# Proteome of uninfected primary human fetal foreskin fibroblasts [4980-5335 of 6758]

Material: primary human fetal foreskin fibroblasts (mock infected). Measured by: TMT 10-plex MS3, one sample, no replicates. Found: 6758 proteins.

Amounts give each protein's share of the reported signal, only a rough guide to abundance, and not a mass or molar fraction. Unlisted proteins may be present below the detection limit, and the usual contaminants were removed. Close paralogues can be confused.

EIF4ENIF1 – Eukaryotic translation initiation factor 4E transporter [Q9NRA8]; 26 ppm
VPS26C – Vacuolar protein sorting-associated protein 26C [O14972]; 26 ppm
BCKDHB – 2-oxoisovalerate dehydrogenase subunit beta, mitochondrial [P21953]; 26 ppm
UBN1 – Ubinuclein-1 [Q9NPG3]; 26 ppm
FNTB – Protein farnesyltransferase subunit beta [P49356]; 26 ppm
DR1 – Protein Dr1 [Q01658]; 26 ppm
PECR – Peroxisomal trans-2-enoyl-CoA reductase [Q9BY49]; 25 ppm
IFT74 – Intraflagellar transport protein 74 homolog [Q96LB3]; 25 ppm
RAB8B – Ras-related protein Rab-8B [Q92930]; 25 ppm
IL16 – Pro-interleukin-16 [Q14005]; 25 ppm
SLC25A19 – Mitochondrial thiamine pyrophosphate carrier [Q9HC21]; 25 ppm
NCOA3 – Nuclear receptor coactivator 3 [Q9Y6Q9]; 25 ppm
TSSC4 – U5 small nuclear ribonucleoprotein TSSC4 [Q9Y5U2]; 25 ppm
TSC22D4 – TSC22 domain family protein 4 [Q9Y3Q8]; 25 ppm
GPRIN1 – G protein-regulated inducer of neurite outgrowth 1 [Q7Z2K8]; 25 ppm
ZRSR2 – U2 small nuclear ribonucleoprotein auxiliary factor 35 kDa subunit-related protein 2 [Q15696]; 25 ppm
LAMTOR1 – Ragulator complex protein LAMTOR1 [Q6IAA8]; 25 ppm
MIDEAS – Mitotic deacetylase-associated SANT domain protein [Q6PJG2]; 25 ppm
DHFR – Dihydrofolate reductase [P00374]; 25 ppm
CES2 – Cocaine esterase [O00748]; 25 ppm
AKAP11 – A-kinase anchor protein 11 [Q9UKA4]; 25 ppm
FUT11 – GDP-fucose protein O-fucosyltransferase 4 [Q495W5]; 25 ppm
TTI1 – TELO2-interacting protein 1 homolog [O43156]; 25 ppm
EMC4 – ER membrane protein complex subunit 4 [Q5J8M3]; 25 ppm
ANKIB1 – Ankyrin repeat and IBR domain-containing protein 1 [Q9P2G1]; 25 ppm
MICU3 – Calcium uptake protein 3, mitochondrial [Q86XE3]; 25 ppm
POLR3D – DNA-directed RNA polymerase III subunit RPC4 [P05423]; 25 ppm
SAMD4B – Protein Smaug homolog 2 [Q5PRF9]; 25 ppm
TMCO1 – Calcium load-activated calcium channel [Q9UM00]; 25 ppm
ARL6IP4 – ADP-ribosylation factor-like protein 6-interacting protein 4 [Q66PJ3]; 25 ppm
PTPRF – Receptor-type tyrosine-protein phosphatase F [P10586]; 25 ppm
ETS1 – Protein C-ets-1 [P14921]; 25 ppm
DIPK1A – Divergent protein kinase domain 1A [Q5T7M9]; 25 ppm
SMURF2 – E3 ubiquitin-protein ligase SMURF2 [Q9HAU4]; 25 ppm
RAD18 – E3 ubiquitin-protein ligase RAD18 [Q9NS91]; 25 ppm
UBE2J2 – Ubiquitin-conjugating enzyme E2 J2 [Q8N2K1]; 25 ppm
CLCN3 – H(+)/Cl(-) exchange transporter 3 [P51790]; 25 ppm
GRAMD1B – Protein Aster-B [Q3KR37]; 25 ppm
PDK2 – [Pyruvate dehydrogenase (acetyl-transferring)] kinase isozyme 2, mitochondrial [Q15119]; 25 ppm
UBE2D3 – Ubiquitin-conjugating enzyme E2 D3 [P61077]; 25 ppm
LAMA2 – Laminin subunit alpha-2 [P24043]; 25 ppm
LSM3 – U6 snRNA-associated Sm-like protein LSm3 [P62310]; 25 ppm
RBBP4 – Histone-binding protein RBBP4 [Q09028]; 25 ppm
MTERF3 – Transcription termination factor 3, mitochondrial [Q96E29]; 25 ppm
PTRH1 – Peptidyl-tRNA hydrolase [Q86Y79]; 25 ppm
STARD13 – StAR-related lipid transfer protein 13 [Q9Y3M8]; 25 ppm
PHLDA3 – Pleckstrin homology-like domain family A member 3 [Q9Y5J5]; 25 ppm
PNISR – Arginine/serine-rich protein PNISR [Q8TF01]; 25 ppm
LDAH – Lipid droplet-associated hydrolase [Q9H6V9]; 25 ppm
PARS2 – Probable proline--tRNA ligase, mitochondrial [Q7L3T8]; 25 ppm
KIF14 – Kinesin-like protein KIF14 [Q15058]; 25 ppm
SAP30 – Histone deacetylase complex subunit SAP30 [O75446]; 25 ppm
MPI – Mannose-6-phosphate isomerase [P34949]; 25 ppm
PMS1 – PMS1 protein homolog 1 [P54277]; 25 ppm
RPRD1B – Regulation of nuclear pre-mRNA domain-containing protein 1B [Q9NQG5]; 25 ppm
RGS19 – Regulator of G-protein signaling 19 [P49795]; 25 ppm
SS18 – Protein SSXT [Q15532]; 25 ppm
YPEL5 – Protein yippee-like 5 [P62699]; 25 ppm
FBXO28 – F-box only protein 28 [Q9NVF7]; 25 ppm
CALCOCO1 – Calcium-binding and coiled-coil domain-containing protein 1 [Q9P1Z2]; 24 ppm
QSOX1 – Sulfhydryl oxidase 1 [O00391]; 24 ppm
KMT2C – Histone-lysine N-methyltransferase 2C [Q8NEZ4]; 24 ppm
TMEM230 – Transmembrane protein 230 [Q96A57]; 24 ppm
TBCEL – Tubulin-specific chaperone cofactor E-like protein [Q5QJ74]; 24 ppm
CHKA – Choline kinase alpha [P35790]; 24 ppm
DPP8 – Dipeptidyl peptidase 8 [Q6V1X1]; 24 ppm
PUM2 – Pumilio homolog 2 [Q8TB72]; 24 ppm
DSE – Dermatan-sulfate epimerase [Q9UL01]; 24 ppm
OSTM1 – Osteopetrosis-associated transmembrane protein 1 [Q86WC4]; 24 ppm
RDH13 – Retinol dehydrogenase 13 [Q8NBN7]; 24 ppm
TUBGCP5 – Gamma-tubulin complex component 5 [Q96RT8]; 24 ppm
SRXN1 – Sulfiredoxin-1 [Q9BYN0]; 24 ppm
RAB22A – Ras-related protein Rab-22A [Q9UL26]; 24 ppm
DNAJC6 – Auxilin [O75061]; 24 ppm
GPRC5A – Retinoic acid-induced protein 3 [Q8NFJ5]; 24 ppm
NDUFA11 – NADH dehydrogenase [ubiquinone] 1 alpha subcomplex subunit 11 [Q86Y39]; 24 ppm
TRO – Trophinin [Q12816]; 24 ppm
MTFR1L – Mitochondrial fission regulator 1-like [Q9H019]; 24 ppm
ERCC8 – DNA excision repair protein ERCC-8 [Q13216]; 24 ppm
CLOCK – Circadian locomoter output cycles protein kaput [O15516]; 24 ppm
RRP8 – Ribosomal RNA-processing protein 8 [O43159]; 24 ppm
GPATCH2 – G patch domain-containing protein 2 [Q9NW75]; 24 ppm
RECQL5 – ATP-dependent DNA helicase Q5 [O94762]; 24 ppm
IGFBP2 – Insulin-like growth factor-binding protein 2 [P18065]; 24 ppm
PARP2 – Poly [ADP-ribose] polymerase 2 [Q9UGN5]; 24 ppm
SASS6 – Spindle assembly abnormal protein 6 homolog [Q6UVJ0]; 24 ppm
TLL2 – Tolloid-like protein 2 [Q9Y6L7]; 24 ppm
GGA1 – ADP-ribosylation factor-binding protein GGA1 [Q9UJY5]; 24 ppm
THNSL1 – Threonine synthase-like 1 [Q8IYQ7]; 24 ppm
PPP6R1 – Serine/threonine-protein phosphatase 6 regulatory subunit 1 [Q9UPN7]; 24 ppm
ACVR1 – Activin receptor type-1 [Q04771]; 24 ppm
GSTT1 – Glutathione S-transferase theta-1 [P30711]; 24 ppm
RIC1 – Guanine nucleotide exchange factor subunit RIC1 [Q4ADV7]; 24 ppm
SNX7 – Sorting nexin-7 [Q9UNH6]; 24 ppm
RAB11FIP1 – Rab11 family-interacting protein 1 [Q6WKZ4]; 24 ppm
SENP5 – Sentrin-specific protease 5 [Q96HI0]; 24 ppm
SLU7 – Pre-mRNA-splicing factor SLU7 [O95391]; 24 ppm
POLK – DNA polymerase kappa [Q9UBT6]; 24 ppm
YRDC – Threonylcarbamoyl-AMP synthase [Q86U90]; 24 ppm
LTBP2 – Latent-transforming growth factor beta-binding protein 2 [Q14767]; 24 ppm
FOXP1 – Forkhead box protein P1 [Q9H334]; 24 ppm
YJU2 – Splicing factor YJU2 [Q9BW85]; 24 ppm
DPY30 – Protein dpy-30 homolog [Q9C005]; 24 ppm
IFNGR1 – Interferon gamma receptor 1 [P15260]; 24 ppm
SURF4 – Surfeit locus protein 4 [O15260]; 24 ppm
PM20D2 – Xaa-Arg dipeptidase [Q8IYS1]; 24 ppm
LPCAT4 – Lysophospholipid acyltransferase LPCAT4 [Q643R3]; 24 ppm
CUTC – Copper homeostasis protein cutC homolog [Q9NTM9]; 24 ppm
SNX14 – Sorting nexin-14 [Q9Y5W7]; 24 ppm
ORC1 – Origin recognition complex subunit 1 [Q13415]; 24 ppm
THAP12 – 52 kDa repressor of the inhibitor of the protein kinase [O43422]; 24 ppm
PRAG1 – Inactive tyrosine-protein kinase PRAG1 [Q86YV5]; 24 ppm
SMARCD3 – SWI/SNF-related matrix-associated actin-dependent regulator of chromatin subfamily D member 3 [Q6STE5]; 24 ppm
GHDC – GH3 domain-containing protein [Q8N2G8]; 24 ppm
AP4E1 – AP-4 complex subunit epsilon-1 [Q9UPM8]; 24 ppm
KDM5D – Lysine-specific demethylase 5D [Q9BY66]; 24 ppm
ADGRA2 – Adhesion G protein-coupled receptor A2 [Q96PE1]; 24 ppm
EI24 – Etoposide-induced protein 2.4 homolog [O14681]; 23 ppm
SHMT1 – Serine hydroxymethyltransferase, cytosolic [P34896]; 23 ppm
CEP290 – Centrosomal protein of 290 kDa [O15078]; 23 ppm
DENND2B – DENN domain-containing protein 2B [P78524]; 23 ppm
KAT7 – Histone acetyltransferase KAT7 [O95251]; 23 ppm
MOCS1 – Molybdenum cofactor biosynthesis protein 1 [Q9NZB8]; 23 ppm
USF2 – Upstream stimulatory factor 2 [Q15853]; 23 ppm
SLC16A7 – Monocarboxylate transporter 2 [O60669]; 23 ppm
SETD7 – Histone-lysine N-methyltransferase SETD7 [Q8WTS6]; 23 ppm
B3GAT3 – Galactosylgalactosylxylosylprotein 3-beta-glucuronosyltransferase 3 [O94766]; 23 ppm
PRIM2 – DNA primase large subunit [P49643]; 23 ppm
GSDME – Gasdermin-E [O60443]; 23 ppm
PPP2R5C – Serine/threonine-protein phosphatase 2A 56 kDa regulatory subunit gamma isoform [Q13362]; 23 ppm
SNCA – Alpha-synuclein [P37840]; 23 ppm
PBX2 – Pre-B-cell leukemia transcription factor 2 [P40425]; 23 ppm
IFT80 – Intraflagellar transport protein 80 homolog [Q9P2H3]; 23 ppm
CNRIP1 – CB1 cannabinoid receptor-interacting protein 1 [Q96F85]; 23 ppm
SNX13 – Sorting nexin-13 [Q9Y5W8]; 23 ppm
USP32 – Ubiquitin carboxyl-terminal hydrolase 32 [Q8NFA0]; 23 ppm
TRIP10 – Cdc42-interacting protein 4 [Q15642]; 23 ppm
MOB2 – MOB kinase activator 2 [Q70IA6]; 23 ppm
CACTIN – Splicing factor Cactin [Q8WUQ7]; 23 ppm
GNAI3 – Guanine nucleotide-binding protein G(i) subunit alpha-3 [P08754]; 23 ppm
FAM118A – Protein FAM118A [Q9NWS6]; 23 ppm
CHTF18 – Chromosome transmission fidelity protein 18 homolog [Q8WVB6]; 23 ppm
HDAC6 – Protein deacetylase HDAC6 [Q9UBN7]; 23 ppm
POLE – DNA polymerase epsilon catalytic subunit A [Q07864]; 23 ppm
TRMT61B – tRNA (adenine(58)-N(1))-methyltransferase, mitochondrial [Q9BVS5]; 23 ppm
MTNAP1 – Mitochondrial nucleoid-associated protein 1 [Q9BSJ5]; 23 ppm
ARHGEF10 – Rho guanine nucleotide exchange factor 10 [O15013]; 23 ppm
IPO11 – Importin-11 [Q9UI26]; 23 ppm
RNF41 – E3 ubiquitin-protein ligase NRDP1 [Q9H4P4]; 23 ppm
UXS1 – UDP-glucuronic acid decarboxylase 1 [Q8NBZ7]; 23 ppm
POLR2D – DNA-directed RNA polymerase II subunit RPB4 [O15514]; 23 ppm
CIAO1 – Probable cytosolic iron-sulfur protein assembly protein CIAO1 [O76071]; 23 ppm
BCL2L12 – Bcl-2-like protein 12 [Q9HB09]; 23 ppm
MORF4L2 – Mortality factor 4-like protein 2 [Q15014]; 23 ppm
YEATS2 – YEATS domain-containing protein 2 [Q9ULM3]; 23 ppm
NSMCE2 – E3 SUMO-protein ligase NSE2 [Q96MF7]; 23 ppm
RAP2C – Ras-related protein Rap-2c [Q9Y3L5]; 23 ppm
SELENOM – Selenoprotein M [Q8WWX9]; 23 ppm
NDUFB9 – NADH dehydrogenase [ubiquinone] 1 beta subcomplex subunit 9 [Q9Y6M9]; 23 ppm
SLC35A3 – UDP-N-acetylglucosamine transporter [Q9Y2D2]; 23 ppm
KCMF1 – E3 ubiquitin-protein ligase KCMF1 [Q9P0J7]; 23 ppm
GTF2H4 – General transcription factor IIH subunit 4 [Q92759]; 23 ppm
RHBDF1 – Inactive rhomboid protein 1 [Q96CC6]; 23 ppm
PSMG1 – Proteasome assembly chaperone 1 [O95456]; 23 ppm
LAMTOR3 – Ragulator complex protein LAMTOR3 [Q9UHA4]; 23 ppm
DYNLT1 – Dynein light chain Tctex-type 1 [P63172]; 23 ppm
CRYBG3 – Very large A-kinase anchor protein [Q68DQ2]; 23 ppm
SZRD1 – SUZ RNA-binding domain-containing [Q7Z422]; 23 ppm
STX1B – Syntaxin-1B [P61266]; 23 ppm
FAM111B – Serine protease FAM111B [Q6SJ93]; 23 ppm
POT1 – Protection of telomeres protein 1 [Q9NUX5]; 23 ppm
CUL7 – Cullin-7 [Q14999]; 23 ppm
SYDE1 – Rho GTPase-activating protein SYDE1 [Q6ZW31]; 23 ppm
BPGM – Bisphosphoglycerate mutase [P07738]; 23 ppm
RPP25L – Ribonuclease P protein subunit p25-like protein [Q8N5L8]; 23 ppm
DTX3L – E3 ubiquitin-protein ligase DTX3L [Q8TDB6]; 23 ppm
TPST1 – Protein-tyrosine sulfotransferase 1 [O60507]; 23 ppm
BTN2A1 – Butyrophilin subfamily 2 member A1 [Q7KYR7]; 23 ppm
ZHX3 – Zinc fingers and homeoboxes protein 3 [Q9H4I2]; 23 ppm
ABITRAM – Protein Abitram [Q9NX38]; 23 ppm
FEM1B – Protein fem-1 homolog B [Q9UK73]; 23 ppm
NARF – Nuclear prelamin A recognition factor [Q9UHQ1]; 23 ppm
DHRS1 – Dehydrogenase/reductase SDR family member 1 [Q96LJ7]; 22 ppm
MGRN1 – E3 ubiquitin-protein ligase MGRN1 [O60291]; 22 ppm
TCP11L1 – T-complex protein 11-like protein 1 [Q9NUJ3]; 22 ppm
MMP15 – Matrix metalloproteinase-15 [P51511]; 22 ppm
METTL1 – tRNA (guanine-N(7)-)-methyltransferase [Q9UBP6]; 22 ppm
MPC2 – Mitochondrial pyruvate carrier 2 [O95563]; 22 ppm
IP6K1 – Inositol hexakisphosphate kinase 1 [Q92551]; 22 ppm
CDS2 – Phosphatidate cytidylyltransferase 2 [O95674]; 22 ppm
LAMTOR5 – Ragulator complex protein LAMTOR5 [O43504]; 22 ppm
FRA10AC1 – Protein FRA10AC1 [Q70Z53]; 22 ppm
FOSB – Protein FosB [P53539]; 22 ppm
ZSWIM8 – Zinc finger SWIM domain-containing protein 8 [A7E2V4]; 22 ppm
COQ5 – 2-methoxy-6-polyprenyl-1,4-benzoquinol methylase, mitochondrial [Q5HYK3]; 22 ppm
PHAF1 – Phagosome assembly factor 1 [Q9BSU1]; 22 ppm
INTS2 – Integrator complex subunit 2 [Q9H0H0]; 22 ppm
PHKA1 – Phosphorylase b kinase regulatory subunit alpha, skeletal muscle isoform [P46020]; 22 ppm
IFITM3 – Interferon-induced transmembrane protein 3 [Q01628]; 22 ppm
ADCY9 – Adenylate cyclase type 9 [O60503]; 22 ppm
PRKAB1 – 5'-AMP-activated protein kinase subunit beta-1 [Q9Y478]; 22 ppm
TBC1D22A – TBC1 domain family member 22A [Q8WUA7]; 22 ppm
MSRB2 – Methionine-R-sulfoxide reductase B2, mitochondrial [Q9Y3D2]; 22 ppm
DNAJC25 – DnaJ homolog subfamily C member 25 [Q9H1X3]; 22 ppm
MTMR10 – Myotubularin-related protein 10 [Q9NXD2]; 22 ppm
KXD1 – KxDL motif-containing protein 1 [Q9BQD3]; 22 ppm
NDRG3 – Protein NDRG3 [Q9UGV2]; 22 ppm
RPIA – Ribose-5-phosphate isomerase [P49247]; 22 ppm
PAN3 – PAN2-PAN3 deadenylation complex subunit PAN3 [Q58A45]; 22 ppm
DCAF16 – DDB1- and CUL4-associated factor 16 [Q9NXF7]; 22 ppm
RABGAP1L – Rab GTPase-activating protein 1-like [Q5R372]; 22 ppm
OGFOD3 – 2-oxoglutarate and iron-dependent oxygenase domain-containing protein 3 [Q6PK18]; 22 ppm
PDE8A – High affinity cAMP-specific and IBMX-insensitive 3',5'-cyclic phosphodiesterase 8A [O60658]; 22 ppm
HIRA – Protein HIRA [P54198]; 22 ppm
VSIR – V-type immunoglobulin domain-containing suppressor of T-cell activation [Q9H7M9]; 22 ppm
MTO1 – 5-taurinomethyluridine-[tRNA] synthase subunit MTO1, mitochondrial [Q9Y2Z2]; 22 ppm
UQCC1 – Ubiquinol-cytochrome c reductase complex assembly factor 1 [Q9NVA1]; 22 ppm
IL1RAP – Interleukin-1 receptor accessory protein [Q9NPH3]; 22 ppm
TBCK – TBC domain-containing protein kinase-like protein [Q8TEA7]; 22 ppm
DIP2C – Disco-interacting protein 2 homolog C [Q9Y2E4]; 22 ppm
PIK3CA – Phosphatidylinositol 4,5-bisphosphate 3-kinase catalytic subunit alpha isoform [P42336]; 22 ppm
RILPL1 – RILP-like protein 1 [Q5EBL4]; 22 ppm
TSPO – Translocator protein [P30536]; 22 ppm
SYVN1 – E3 ubiquitin-protein ligase synoviolin [Q86TM6]; 22 ppm
ANP32E – Acidic leucine-rich nuclear phosphoprotein 32 family member E [Q9BTT0]; 22 ppm
CYP2U1 – Cytochrome P450 2U1 [Q7Z449]; 22 ppm
BLOC1S6 – Biogenesis of lysosome-related organelles complex 1 subunit 6 [Q9UL45]; 22 ppm
DAB2IP – Disabled homolog 2-interacting protein [Q5VWQ8]; 22 ppm
WDR45B – WD repeat domain phosphoinositide-interacting protein 3 [Q5MNZ6]; 21 ppm
TMEM41B – Transmembrane protein 41B [Q5BJD5]; 21 ppm
ANGEL2 – Protein angel homolog 2 [Q5VTE6]; 21 ppm
ACYP1 – Acylphosphatase-1 [P07311]; 21 ppm
TSC2 – Tuberin [P49815]; 21 ppm
LIN7A – Protein lin-7 homolog A [O14910]; 21 ppm
CLPTM1L – Lipid scramblase CLPTM1L [Q96KA5]; 21 ppm
CTSF – Cathepsin F [Q9UBX1]; 21 ppm
YIPF3 – Protein YIPF3 [Q9GZM5]; 21 ppm
CIR1 – Corepressor interacting with RBPJ 1 [Q86X95]; 21 ppm
SCAPER – S phase cyclin A-associated protein in the endoplasmic reticulum [Q9BY12]; 21 ppm
ITM2C – Integral membrane protein 2C [Q9NQX7]; 21 ppm
FZR1 – Fizzy-related protein homolog [Q9UM11]; 21 ppm
EZH2 – Histone-lysine N-methyltransferase EZH2 [Q15910]; 21 ppm
TADA2B – Transcriptional adapter 2-beta [Q86TJ2]; 21 ppm
NFATC4 – Nuclear factor of activated T-cells, cytoplasmic 4 [Q14934]; 21 ppm
IGFBP5 – Insulin-like growth factor-binding protein 5 [P24593]; 21 ppm
ELF1 – ETS-related transcription factor Elf-1 [P32519]; 21 ppm
FAM20B – Glycosaminoglycan xylosylkinase [O75063]; 21 ppm
VPS37B – Vacuolar protein sorting-associated protein 37B [Q9H9H4]; 21 ppm
MASTL – Serine/threonine-protein kinase greatwall [Q96GX5]; 21 ppm
NOPCHAP1 – NOP protein chaperone 1 [Q8N5I9]; 21 ppm
GDE1 – Glycerophosphodiester phosphodiesterase 1 [Q9NZC3]; 21 ppm
NFIA – Nuclear factor 1 A-type [Q12857]; 21 ppm
BORCS6 – BLOC-1-related complex subunit 6 [Q96GS4]; 21 ppm
TRAF6 – TNF receptor-associated factor 6 [Q9Y4K3]; 21 ppm
PNKD – Probable thioesterase PNKD [Q8N490]; 21 ppm
SUGP2 – SURP and G-patch domain-containing protein 2 [Q8IX01]; 21 ppm
PIH1D1 – PIH1 domain-containing protein 1 [Q9NWS0]; 21 ppm
IFT122 – Intraflagellar transport protein 122 homolog [Q9HBG6]; 21 ppm
PANX1 – Pannexin-1 [Q96RD7]; 21 ppm
COQ6 – Ubiquinone biosynthesis monooxygenase COQ6, mitochondrial [Q9Y2Z9]; 21 ppm
PTPMT1 – Phosphatidylglycerophosphatase and protein-tyrosine phosphatase 1 [Q8WUK0]; 21 ppm
DIP2A – Disco-interacting protein 2 homolog A [Q14689]; 21 ppm
KMT2A – Histone-lysine N-methyltransferase 2A [Q03164]; 21 ppm
RAB29 – Ras-related protein Rab-7L1 [O14966]; 21 ppm
RALGAPB – Ral GTPase-activating protein subunit beta [Q86X10]; 21 ppm
AMFR – E3 ubiquitin-protein ligase AMFR [Q9UKV5]; 21 ppm
RAB33B – Ras-related protein Rab-33B [Q9H082]; 21 ppm
CEP170B – Centrosomal protein of 170 kDa protein B [Q9Y4F5]; 21 ppm
CNOT6L – CCR4-NOT transcription complex subunit 6-like [Q96LI5]; 21 ppm
NCOA6 – Nuclear receptor coactivator 6 [Q14686]; 21 ppm
RUNX1 – Runt-related transcription factor 1 [Q01196]; 21 ppm
FBXO11 – F-box only protein 11 [Q86XK2]; 21 ppm
LPAR1 – Lysophosphatidic acid receptor 1 [Q92633]; 21 ppm
DPYSL5 – Dihydropyrimidinase-related protein 5 [Q9BPU6]; 21 ppm
SRR – Serine racemase [Q9GZT4]; 21 ppm
GALNT13 – Polypeptide N-acetylgalactosaminyltransferase 13 [Q8IUC8]; 21 ppm
AGAP3 – Arf-GAP with GTPase, ANK repeat and PH domain-containing protein 3 [Q96P47]; 21 ppm
GFER – FAD-linked sulfhydryl oxidase ALR [P55789]; 21 ppm
MLLT1 – Protein ENL [Q03111]; 21 ppm
COMMD1 – COMM domain-containing protein 1 [Q8N668]; 21 ppm
TPST2 – Protein-tyrosine sulfotransferase 2 [O60704]; 21 ppm
TRAM1 – Translocating chain-associated membrane protein 1 [Q15629]; 21 ppm
SNX17 – Sorting nexin-17 [Q15036]; 21 ppm
WDR7 – WD repeat-containing protein 7 [Q9Y4E6]; 21 ppm
GSTZ1 – Maleylacetoacetate isomerase [O43708]; 21 ppm
DOCK6 – Dedicator of cytokinesis protein 6 [Q96HP0]; 21 ppm
IREB2 – Iron-responsive element-binding protein 2 [P48200]; 21 ppm
FOXRED1 – FAD-dependent oxidoreductase domain-containing protein 1 [Q96CU9]; 21 ppm
KIF3B – Kinesin-like protein KIF3B [O15066]; 21 ppm
SYNJ2BP – Synaptojanin-2-binding protein [P57105]; 21 ppm
L2HGDH – L-2-hydroxyglutarate dehydrogenase, mitochondrial [Q9H9P8]; 21 ppm
GPATCH4 – G patch domain-containing protein 4 [Q5T3I0]; 21 ppm
CAMLG – Guided entry of tail-anchored proteins factor CAMLG [P49069]; 21 ppm
LPIN2 – Phosphatidate phosphatase LPIN2 [Q92539]; 21 ppm
ARPIN – Arpin [Q7Z6K5]; 21 ppm
NUDT16L1 – Tudor-interacting repair regulator protein [Q9BRJ7]; 21 ppm
BID – BH3-interacting domain death agonist [P55957]; 20 ppm
SNX15 – Sorting nexin-15 [Q9NRS6]; 20 ppm
CLSTN1 – Calsyntenin-1 [O94985]; 20 ppm
SAAL1 – Protein SAAL1 [Q96ER3]; 20 ppm
TFPI – Tissue factor pathway inhibitor [P10646]; 20 ppm
SIRT5 – NAD-dependent protein deacylase sirtuin-5, mitochondrial [Q9NXA8]; 20 ppm
TPRG1L – Tumor protein p63-regulated gene 1-like protein [Q5T0D9]; 20 ppm
SLC1A5 – Neutral amino acid transporter B(0) [Q15758]; 20 ppm
OTUD6B – Deubiquitinase OTUD6B [Q8N6M0]; 20 ppm
TMEM70 – Transmembrane protein 70, mitochondrial [Q9BUB7]; 20 ppm
APOO – MICOS complex subunit MIC26 [Q9BUR5]; 20 ppm
LIN54 – Protein lin-54 homolog [Q6MZP7]; 20 ppm
FPGS – Folylpolyglutamate synthase, mitochondrial [Q05932]; 20 ppm
NUS1 – Dehydrodolichyl diphosphate synthase complex subunit NUS1 [Q96E22]; 20 ppm
GLRX2 – Glutaredoxin-2, mitochondrial [Q9NS18]; 20 ppm
PHF1 – PHD finger protein 1 [O43189]; 20 ppm
CRYL1 – Lambda-crystallin homolog [Q9Y2S2]; 20 ppm
MANBA – Beta-mannosidase [O00462]; 20 ppm
OFD1 – Centriole and centriolar satellite protein OFD1 [O75665]; 20 ppm
SLC26A11 – Sodium-independent sulfate anion transporter [Q86WA9]; 20 ppm
GRAMD1A – Protein Aster-A [Q96CP6]; 20 ppm
SCO2 – Protein SCO2 homolog, mitochondrial [O43819]; 20 ppm
NR2C1 – Nuclear receptor subfamily 2 group C member 1 [P13056]; 20 ppm
PRAF2 – PRA1 family protein 2 [O60831]; 20 ppm
SLC38A9 – Neutral amino acid transporter 9 [Q8NBW4]; 20 ppm
KIF3A – Kinesin-like protein KIF3A [Q9Y496]; 20 ppm
ZNF592 – Zinc finger protein 592 [Q92610]; 20 ppm
SLC12A7 – Solute carrier family 12 member 7 [Q9Y666]; 20 ppm
SLBP – Histone RNA hairpin-binding protein [Q14493]; 20 ppm
DGLUCY – D-glutamate cyclase, mitochondrial [Q7Z3D6]; 20 ppm
NDUFAF3 – NADH dehydrogenase [ubiquinone] 1 alpha subcomplex assembly factor 3 [Q9BU61]; 20 ppm
ATP6V1G1 – V-type proton ATPase subunit G 1 [O75348]; 20 ppm
BCL7B – B-cell CLL/lymphoma 7 protein family member B [Q9BQE9]; 20 ppm
SLC16A1 – Monocarboxylate transporter 1 [P53985]; 20 ppm
ARID4A – AT-rich interactive domain-containing protein 4A [P29374]; 20 ppm
MED30 – Mediator of RNA polymerase II transcription subunit 30 [Q96HR3]; 20 ppm
C1orf50 – Uncharacterized protein C1orf50 [Q9BV19]; 20 ppm
RNF2 – E3 ubiquitin-protein ligase RING2 [Q99496]; 20 ppm
PRKCG – Protein kinase C gamma type [P05129]; 20 ppm
ERG28 – Ergosterol biosynthetic protein 28 homolog [Q9UKR5]; 20 ppm
NAA30 – N-alpha-acetyltransferase 30 [Q147X3]; 20 ppm
PHF20L1 – PHD finger protein 20-like protein 1 [A8MW92]; 20 ppm
CRIP2 – Cysteine-rich protein 2 [P52943]; 20 ppm
AFTPH – Aftiphilin [Q6ULP2]; 20 ppm
PRPF39 – Pre-mRNA-processing factor 39 [Q86UA1]; 20 ppm
CRBN – Protein cereblon [Q96SW2]; 20 ppm
INTS5 – Integrator complex subunit 5 [Q6P9B9]; 20 ppm
VLDLR – Very low-density lipoprotein receptor [P98155]; 20 ppm
REV1 – DNA repair protein REV1 [Q9UBZ9]; 20 ppm
OVCA2 – Esterase OVCA2 [Q8WZ82]; 20 ppm
ZNF706 – Zinc finger protein 706 [Q9Y5V0]; 20 ppm
OSBPL6 – Oxysterol-binding protein-related protein 6 [Q9BZF3]; 20 ppm
MRPL55 – Large ribosomal subunit protein mL55 [Q7Z7F7]; 20 ppm
FICD – Protein adenylyltransferase FICD [Q9BVA6]; 20 ppm
PRSS23 – Serine protease 23 [O95084]; 20 ppm
SEC61B – Protein transport protein Sec61 subunit beta [P60468]; 20 ppm
PHF8 – Histone lysine demethylase PHF8 [Q9UPP1]; 20 ppm
ZNF579 – Zinc finger protein 579 [Q8NAF0]; 20 ppm
CWC25 – Pre-mRNA-splicing factor CWC25 homolog [Q9NXE8]; 19 ppm
ZCCHC17 – Zinc finger CCHC domain-containing protein 17 [Q9NP64]; 19 ppm